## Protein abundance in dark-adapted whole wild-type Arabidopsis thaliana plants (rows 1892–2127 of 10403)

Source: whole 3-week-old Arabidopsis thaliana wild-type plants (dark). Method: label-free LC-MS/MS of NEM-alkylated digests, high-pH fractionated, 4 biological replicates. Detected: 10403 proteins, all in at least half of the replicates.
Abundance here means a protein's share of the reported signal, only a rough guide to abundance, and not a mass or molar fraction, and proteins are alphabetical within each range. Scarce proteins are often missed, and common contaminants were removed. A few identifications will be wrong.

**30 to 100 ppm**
- ABCD1 – Peroxisomal ABC transporter 1 [F4JJ27]
- ACCT2 – Acetyl-CoA acetyltransferase 2 [Q8S4Y1]
- ACD11 – Accelerated cell death 11 [O64587]
- ADK1 – Adenosine kinase 1 [Q9SF85]
- AGO4 – Protein argonaute 4 [Q9ZVD5]
- AHA1 – ATPase 1, plasma membrane-type [P20649]
- AHP2 – Histidine-containing phosphotransfer protein 2 [Q9ZNV8]
- AIR3 – Subtilisin-like protease SBT5.3 [Q9ZSP5]
- AIR9 – Outer arm dynein light chain 1 protein [A0A1P8B0X3]
- ALAAT2 – Alanine aminotransferase 2, mitochondrial [Q9LDV4]
- APE2 – Glucose-6-phosphate/phosphate translocator-like protein [A0A219HZH3]
- APG3 – Peptide chain release factor APG3, chloroplastic [Q8RX79]
- AT1G01630 – Polyphosphoinositide binding protein, putative [Q9LQ96]
- AT1G02870 – Nucleolar protein 16 [Q8RWK5]
- AT1G06510 – Forkhead-associated domain protein [Q84K72]
- At1g06550 – 3-hydroxyisobutyryl-CoA hydrolase-like protein 5 [Q9SHJ8]
- At1g07210 – F10K1.8 protein [Q9LML3]
- AT1G14710 – Hydroxyproline-rich glycoprotein family protein [F4HWB0]
- At1g20970 – Calponin-like domain protein [F4HWC3]
- At1g24050 – At1g24050/T23E23_11 [Q8L466]
- At1g29350 – RNA polymerase II degradation factor-like protein (DUF1296) [F4I1G1]
- At1g29980 – DUF642 domain-containing protein [F4I378]
- At1g30570 – Probable receptor-like protein kinase At1g30570 [Q9SA72]
- At1g32160 – At1g32160/F3C3_6 [Q9FVR1]
- At1g36320 – At1g36320/F7F23_4 [Q9C8X8]
- At1g54220 – Dihydrolipoyllysine-residue acetyltransferase component 3 of pyruvate dehydrogenase complex, mitochondrial [Q5M729]
- At1g55890 – Small ribosomal subunit protein mS78 (rPPR3a) [Q9LG23]
- At1g60000 – AT1G60000 protein [Q9ZUJ3]
- AT1G65220 – ARM repeat superfamily protein [Q93ZY6]
- At1g66250 – Glucan endo-1,3-beta-glucosidase 2 [Q9C7U5]
- At1g70190 – F20P5.9 protein [O04527]
- At1g75040 – Pathogenesis-related protein 5 [P28493]
- At2g03980 – GDSL esterase/lipase At2g03980 [Q9SIF5]
- At2g14880/T26I20.4 – Expressed protein [O82326]
- At2g16460 – Coiled-coil 90B-like protein (DUF1640) [Q9SIV6]
- At2g17972 – Expressed protein [Q8S8K0]
- At2g20060 – 50S ribosomal protein L4 [Q8VY61]
- At2g22230 – 3-hydroxyacyl-[acyl-carrier-protein] dehydratase [Q9SIE3]
- At2g31490 – AT2G31490 protein [Q9SIQ8]
- At2g34160 – Uncharacterized protein At2g34160 [O22969]
- At2g40770 – RING-finger, DEAD-like helicase, PHD and SNF2 domain-containing protein [F4II36]
- At2g42475 – MATH domain and coiled-coil domain-containing protein At2g42475 [P0DKG6]
- AT2G42710 – Ribosomal protein L1p/L10e family [Q8RWT4]
- At2g44730 – Alcohol dehydrogenase transcription factor Myb/SANT-like family protein [O80512]
- At3g05230 – Signal peptidase complex subunit 3A [Q9MA96]
- At3g05500 – REF/SRPP-like protein At3g05500 [Q9MA63]
- At3g06610 – DNA-binding enhancer protein-like protein [Q9C901]
- At3g07140 – GPI transamidase component Gpi16 subunit family protein [F4JDA1]
- At3g15680 – At3g15680 [Q9LW11]
- At3g18430 – Calcineurin b subunit (Protein phosphatase 2b regulatory subunit)-like protein [Q9LS47]
- AT3G18580 – Nucleic acid-binding, OB-fold-like protein [Q9LII1]
- At3g18790 – AT3G18790 protein [Q9LS97]
- At3g51890 – Clathrin light chain 3 [F4J5M9]
- At3g52920 – RAB6-interacting golgin [Q8L9S7]
- At3g59020 – Importin beta-like SAD2 homolog [F4J738]
- At4g05150 – AT4g05150/C17L7_70 [Q940N7]
- At4g12340 – AT4g12340/T4C9_180 [Q9STH7]
- At4g17830 – Acetylornithine deacetylase [Q9C5C4]
- At4g25940 – Putative clathrin assembly protein At4g25940 [Q8VYT2]
- At4g28300 – Formin-like protein (DUF1421) [Q8VZR8]
- At4g28440 – Uncharacterized protein At4g28440 [O49453]
- At4g28770 – Tetraspanin family protein [F4JM26]
- At4g34150 – At4g34150 [Q945K9]
- AT5G03370 – acylphosphatase [Q9LZF2]
- At5g05990 – AT5g05990/K18J17_19 [Q9FI87]
- At5g06060 – Tropinone reductase homolog At5g06060 [Q9LHT0]
- At5g09620 – Octicosapeptide/Phox/Bem1p family protein [A0A1P8BCE3]
- At5g10060 – At5g10060 [Q8GUK8]
- At5g12190 – Splicing factor 3B subunit 6-like protein [Q9FMP4]
- At5g17070 – Serine/threonine-protein phosphatase 4 regulatory subunit-like protein [Q8VY58]
- At5g17530 – phosphoglucomutase (alpha-D-glucose-1,6-bisphosphate-dependent) [A0A1P8BGJ0]
- At5g19630/T29J13_50 – Alpha/beta-Hydrolases superfamily protein [Q8GYI7]
- At5g25754 – Eukaryotic translation initiation factor 3 subunit L [F4JY76]
- At5g38940 – Germin-like protein [A0A1P8BC77]
- At5g45950 – GDSL esterase/lipase At5g45950 [Q9FJ41]
- At5g46580 – Pentatricopeptide repeat-containing protein At5g46580, chloroplastic [Q9LS25]
- At5g48680 – At5g48680 [Q52K85]
- At5g48790 – AT5g48790/K24G6_12 [Q94F50]
- At5g49210 – AT5g49210/K21P3_8 [Q945P2]
- At5g52190 – At5g52190 [Q9LTK1]
- At5g58030 – Trafficking protein particle complex subunit [Q9FGU1]
- At5g67130 – PI-PLC X domain-containing protein At5g67130 [Q93XX5]
- ATO – Splicing factor SF3a60 homolog [Q9FG01]
- BET11 – Bet1-like SNARE 1-1 [Q9M2J9]
- BGAL6 – Beta-galactosidase 6 [Q9FFN4]
- CCT4 – T-complex protein 1 subunit delta [Q9LV21]
- CDC25 – Dual specificity phosphatase Cdc25 [Q8GY31]
- CHR5 – Protein CHROMATIN REMODELING 5 [F4IV99]
- CHUP1 – Hydroxyproline-rich glycoprotein family protein [A0A1I9LT48]
- CID11 – CTC-interacting domain 11 [F4IEC7]
- CID4 – CTC-interacting domain 4 [A0A1I9LLC0]
- CIP1 – COP1-interactive protein 1 [F4JZY1]
- CLPF – Clp protease adapter protein ClpF, chloroplastic [Q67Y99]
- COX6B-1 – Cytochrome c oxidase subunit 6b-1 [Q9S7L9]
- CPK3 – Calcium-dependent protein kinase 3 [Q42479]
- CRY1 – Cryptochrome-1 [Q43125]
- CSN7 – COP9 signalosome complex subunit 7 [Q94JU3]
- CUTA – Protein CutA, chloroplastic [P93009]
- CYCLASE2 – Cyclase-like protein 2 [Q94JT5]
- CYP96A4 – Cytochrome P450, family 96, subfamily A, polypeptide 4 [A0A1P8BA57]
- DAPB1 – 4-hydroxy-tetrahydrodipicolinate reductase 1, chloroplastic [O80574]
- DAPF – Diaminopimelate epimerase, chloroplastic [Q9LFG2]
- DDL – FHA domain-containing protein DDL [Q8W4D8]
- DF1 – Trihelix transcription factor DF1 [Q9C6K3]
- DHAPRD – Glycerol-3-phosphate dehydrogenase [NAD(+)] 1, chloroplastic [Q9SCX9]
- DJA7 – Molecular chaperone Hsp40/DnaJ family protein [Q0WN54]
- DL3755W – Ubiquitin fusion degradation UFD1 family protein [A0A1P8B7F5]
- DUF3 – DUF724 domain-containing protein 3 [Q9FZD9]
- DVR – Divinyl chlorophyllide a 8-vinyl-reductase, chloroplastic [Q1H537]
- EIF(ISO)4G2 – Eukaryotic translation initiation factor isoform 4G-2 [O82233]
- EIF4A1 – Eukaryotic initiation factor 4A-1 [P41376]
- EMB1688 – Minichromosome maintenance (MCM2/3/5) family protein [A0A1P8AUP9]
- EXPA1 – Expansin-A1 [Q9C554]
- F12A12.150 – DCL protein (DUF3223) [Q9SNB5]
- F24M12.50 – At3g51010 [Q9SD44]
- F27H5_130 – AT3G60340 protein [Q9LY31]
- FAHD1 – Oxaloacetate tautomerase FAHD1, mitochondrial [Q93ZE5]
- FIP – AT5g02160 [Q9FPH2]
- FKBP18 – Peptidyl-prolyl cis-trans isomerase FKBP18, chloroplastic [Q9LM71]
- FOLB2 – Dihydroneopterin aldolase 2 [Q9FM54]
- FTSH8 – ATP-dependent zinc metalloprotease FTSH 8, chloroplastic [Q8W585]
- GAD2 – Glutamate decarboxylase 2 [Q42472]
- GAUT1 – Polygalacturonate 4-alpha-galacturonosyltransferase [Q9LE59]
- GLX2-2 – Hydroxyacylglutathione hydrolase cytoplasmic [O24496]
- GRXS15 – Monothiol glutaredoxin-S15, mitochondrial [Q8LBK6]
- GRXS17 – Monothiol glutaredoxin-S17 [Q9ZPH2]
- GSDA – Cytidine/deoxycytidylate deaminase family protein [A0A1P8BAA4]
- HAT – Zinc finger BED domain-containing protein DAYSLEEPER [Q9M2N5]
- HBP5 – SOUL heme-binding family protein [Q8VZ90]
- HISN4 – Imidazole glycerol phosphate synthase hisHF, chloroplastic [Q9SZ30]
- IDH5 – Isocitrate dehydrogenase [NAD] catalytic subunit 5, mitochondrial [Q945K7]
- IJ – Protein Iojap, chloroplastic [Q9LDY9]
- ISPE – 4-diphosphocytidyl-2-C-methyl-D-erythritol kinase, chloroplastic [O81014]
- JAL35 – Jacalin-related lectin 35 [O04309]
- KAKU4 – Protein KAKU4 [Q949W6]
- KING1 – SNF1-related protein kinase regulatory subunit gamma-1 [Q8LBB2]
- KPNB1 – Importin subunit beta-1 [Q9FJD4]
- KTI5 – Kunitz trypsin inhibitor 5 [Q9LMU2]
- LACS1 – Long chain acyl-CoA synthetase 1 [O22898]
- LARP1C – La-related protein 1C [Q94K80]
- LTL1 – GDSL esterase/lipase LTL1 [Q9M8Y5]
- LYM3 – LysM domain-containing GPI-anchored protein 3 [Q6NPN4]
- MAP1B – Methionine aminopeptidase 1B, chloroplastic [Q9FV52]
- MAP70-2 – Microtubule-associated proteins 70-2 [A0A1P8ATC8]
- MAP70.1 – Microtubule-associated protein 70-1 [Q9C9X0]
- MBD11 – Methyl-CpG-binding domain-containing protein 11 [Q9LW00]
- MDAR5 – Monodehydroascorbate reductase, chloroplastic/mitochondrial [P92947]
- MES16 – pFDCC methylesterase MES16 [O23512]
- Mge1 – GrpE protein homolog 1, mitochondrial [Q9FLP3]
- MIC10 – MICOS complex subunit MIC10 [Q8LAJ9]
- MIK2 – MDIS1-interacting receptor like kinase 2 [Q8VZG8]
- MJC20.26 – Prostaglandin E synthase 2 [Q9FHX0]
- MORF1 – Multiple organellar RNA editing factor 1, mitochondrial [O49429]
- MRO11.7 – GPI-anchored adhesin-like protein [Q9FF91]
- MSRB6 – Peptide methionine sulfoxide reductase B6 [Q8GWF4]
- MUL8.23 – Uncharacterized protein At5g39530 [Q8GWM5]
- MUR1 – GDP-mannose 4,6 dehydratase 2 [P93031]
- NAA10 – N-terminal acetyltransferase A complex catalytic subunit NAA10 [Q9FKI4]
- NAC078 – NAC domain-containing protein 78 [Q84K00]
- NOP2A – 25S rRNA (cytosine-C(5))-methyltransferase NOP2A [Q9FG73]
- NRP2 – NAP1-related protein 2 [Q8LC68]
- NSP3 – Thiohydroximate-O-sulfate sulfur/sulfate-lyase (nitrile-forming) NSP3 [O04318]
- NUA – Nuclear-pore anchor [A4GSN8]
- OEP61 – Outer envelope protein 61 [B7ZWR6]
- OOP – Organellar oligopeptidase A, chloroplastic/mitochondrial [Q94AM1]
- OPR3 – 12-oxophytodienoate reductase 3 [Q9FUP0]
- ORRM2 – Organelle RRM domain-containing protein 2, mitochondrial [Q9FIU6]
- OXP1 – 5-oxoprolinase 1 [Q9FIZ7]
- P4H1 – Prolyl 4-hydroxylase 1 [Q9ZW86]
- PAT – Bifunctional aspartate aminotransferase and glutamate/aspartate-prephenate aminotransferase [Q9SIE1]
- PBE1 – Proteasome subunit beta type-5-A [O23717]
- PDIL2-3 – Protein disulfide-isomerase 2-3 [O48773]
- PFD1 – Prefoldin subunit 1 [Q94AF7]
- PFP-BETA1 – Pyrophosphate--fructose 6-phosphate 1-phosphotransferase subunit beta 1 [Q8W4M5]
- PGIP1 – Polygalacturonase inhibitor 1 [Q9M5J9]
- PGR5 – Protein PROTON GRADIENT REGULATION 5, chloroplastic [Q9SL05]
- PLIM2B – LIM domain-containing protein PLIM2b [Q1ECF5]
- PMDH1 – Malate dehydrogenase 1, peroxisomal [O82399]
- PME25 – Probable pectinesterase/pectinesterase inhibitor 25 [Q94CB1]
- PNSB3 – Photosynthetic NDH subunit of subcomplex B 3, chloroplastic [Q9LU21]
- PP2AA1 – Serine/threonine-protein phosphatase 2A 65 kDa regulatory subunit A alpha isoform [Q38845]
- PREP1 – Presequence protease 1, chloroplastic/mitochondrial [Q9LJL3]
- PRP39A – Tetratricopeptide repeat (TPR)-like superfamily protein [F4I448]
- psbH – Photosystem II reaction center protein H [P56780]
- RAD52-1 – DNA repair RAD52-like protein 1, mitochondrial [Q9FVV7]
- RAF1.1 – Rubisco accumulation factor 1.1, chloroplastic [Q9LKR8]
- RANGAP2 – RAN GTPase-activating protein 2 [Q9M651]
- RAP74 – Transcription initiation factor IIF subunit alpha [Q9SU25]
- RBP45B – Polyadenylate-binding protein RBP45B [Q9SAB3]
- REC2 – Protein REDUCED CHLOROPLAST COVERAGE 2 [F4JKH6]
- RHM1 – Trifunctional UDP-glucose 4,6-dehydratase/UDP-4-keto-6-deoxy-D-glucose 3,5-epimerase/UDP-4-keto-L-rhamnose-reductase RHM1 [Q9SYM5]
- RLF – Reduced lateral root formation [A0A1P8BAR6]
- RPA3B – Replication protein A 14 kDa subunit B [Q6NLG7]
- RPL2-C – Large ribosomal subunit protein uL2my, C-terminal part [Q8VZU4]
- RPN1A – 26S proteasome non-ATPase regulatory subunit 2 homolog A [Q9SIV2]
- RPN3A – 26S proteasome non-ATPase regulatory subunit 3 homolog A [Q9LNU4]
- RTNLB4 – Reticulon-like protein B4 [Q9FFS0]
- SBP1 – Selenium-binding protein 1 [O23264]
- SCPL31 – Carboxypeptidase [F4I7C9]
- SCPL46 – Serine carboxypeptidase-like 46 [Q8VY01]
- SCY1 – Preprotein translocase subunit SCY1, chloroplastic [Q38885]
- SDH2-1 – Succinate dehydrogenase [ubiquinone] iron-sulfur subunit 1, mitochondrial [Q8LBZ7]
- SDR1 – Short-chain dehydrogenase/reductase [A0A1I9LNT2]
- SEH – soluble epoxide hydrolase [Q42566]
- SGPP – Haloacid dehalogenase-like hydrolase domain-containing protein Sgpp [Q9ZVJ5]
- SKD1 – Protein SUPPRESSOR OF K(+) TRANSPORT GROWTH DEFECT 1 [Q9ZNT0]
- SMD3B – Small nuclear ribonucleoprotein SmD3b [Q9LM92]
- SMT1 – Cycloartenol-C-24-methyltransferase [Q9LM02]
- SNAT2 – GCN5-related N-acetyltransferase 1, chloroplastic [Q9C666]
- SRRP1 – AT3g23700/MYM9_3 [Q9LK47]
- SWA2 – Protein SLOW WALKER 2 [F4IDC2]
- SYP51 – Syntaxin-51 [Q9SA23]
- T22I11.11 – Secondary thiamine-phosphate synthase enzyme [Q9LPU1]
- T2E22.37 – 50S ribosomal protein L10 [Q9LHH1]
- T32M21_200 – AT5g04600/T32M21_200 [Q9LZ65]
- TAF6 – Transcription initiation factor TFIID subunit 6 [Q9MAU3]
- TFCB – Tubulin-folding cofactor B [Q67Z52]
- THRRS – Threonine--tRNA ligase, mitochondrial 1 [O04630]
- TIC100 – Protein TIC 100 [Q8LPR8]
- TIM50 – Haloacid dehalogenase-like hydrolase (HAD) superfamily protein [F4I3H1]
- TIP2-1 – Aquaporin TIP2-1 [Q41951]
- TIR – Toll/interleukin-1 receptor-like protein [Q9SSN3]
- TOC33 – Translocase of chloroplast 33, chloroplastic [O23680]
- TOM6 – Mitochondrial import receptor subunit TOM6 homolog [Q9XIA7]
- TSB1 – Tryptophan synthase beta chain 1, chloroplastic [P14671]
- TSN1 – Ribonuclease TUDOR 1 [Q8VZG7]
- TTN1 – ARM repeat superfamily protein [A0A1I9LRN4]
- TUBB7 – Tubulin beta-7 chain [P29515]
- U2AF35A – Splicing factor U2af small subunit A [Q9S709]
- UBL5 – Ubiquitin-like protein 5 [Q9FGZ9]
- UXS1 – UDP-glucuronate decarboxylase [F4JAG3]
- UXS2 – UDP-glucuronic acid decarboxylase 2 [Q9LZI2]
- VAC1 – ARM repeat superfamily protein [F4IPA6]
- VDAC2 – Mitochondrial outer membrane protein porin 2 [Q9FJX3]
- XTH7 – Probable xyloglucan endotransglucosylase/hydrolase protein 7 [Q8LER3]
- ZHD9 – Zinc-finger homeodomain protein 9 [Q9LHF0]